# Arabidopsis thaliana Peptidyl-prolyl cis-trans isomerase CYP20-1 (CYP20-1) [Q9SP02]

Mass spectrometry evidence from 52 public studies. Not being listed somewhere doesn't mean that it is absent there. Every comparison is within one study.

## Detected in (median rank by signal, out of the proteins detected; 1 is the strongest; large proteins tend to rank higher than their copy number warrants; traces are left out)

* embryo | #210 of 1900 (1 study)
* dry seed | #340 of 2800 (1 study)
* mature pollen | #430 of 3700 (1 study)
* seed | #460 of 1400 (3 studies, 240 to 840)
* seedling | #960 of 4000 (17 studies, middle half 860 to 1400)
* root | #1200 of 5700 (6 studies, 580 to 2800)
* leaf | #960 of 3100 (7 studies, 660 to 1900)
* whole plant | #1200 of 4600 (5 studies, 1000 to 3100)
* cultured cells | #1100 of 3500 (3 studies, 1100 to 3000)
* rosette | #1300 of 3800 (3 studies, 790 to 1600)
* cell suspension culture | #1500 of 4800 (1 study)
* shoot | #1400 of 4400 (5 studies, 1000 to 1900)
* leaf epidermis (Arabidopsis thaliana with Fusarium graminearum) | #1300 of 3600 (1 study)
* leaf epidermis | #1500 of 3700 (1 study)
* seedling (Arabidopsis thaliana with Actinacidiphila bryophytorum) | #1400 of 2400 (1 study)
* seedling (Arabidopsis thaliana with Actinacidiphila cocklensis) | #1500 of 2400 (1 study)

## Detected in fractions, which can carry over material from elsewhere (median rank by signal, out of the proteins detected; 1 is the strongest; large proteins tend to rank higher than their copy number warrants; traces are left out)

* cell suspension culture, soluble fraction | #460 of 6000 (1 study)
* chloroplasts | #520 of 3700 (1 study)
* seed, polysomes | #1000 of 5300 (1 study)
* seed, monosomes | #1200 of 6300 (1 study)

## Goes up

* cold acclimation vs non-acclimated, in apoplastic cell wall-associated proteins extracted with CaCl2 from rosettes of Arabidopsis thaliana accession Col-0: 3.7-fold (n=4)
* 150 mM NaCl for 2 days vs untreated, in Col-0, in seedlings of Arabidopsis thaliana Col-0: 1.9-fold (n=3)

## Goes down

* 8 h high light vs normal light, in leaves of 5-week-old Arabidopsis thaliana Col-0 plants: 1.6-fold (n=4)
* 72 h white light vs 0 h (etiolated), in whole seedlings of Arabidopsis thaliana Col-0 grown 3 days in the dark: 1.7-fold (n=3)
* 96 h white light vs 0 h (etiolated), in whole seedlings of Arabidopsis thaliana Col-0 grown 3 days in the dark: 2.1-fold (n=3)
* nitrogen starvation vs control with nitrogen, in Arabidopsis thaliana Col-0 plants: 1.5-fold (n=4)
* nitrogen starvation vs control with nitrogen, in atg5 knockout, in Arabidopsis thaliana plants: 1.5-fold (n=4)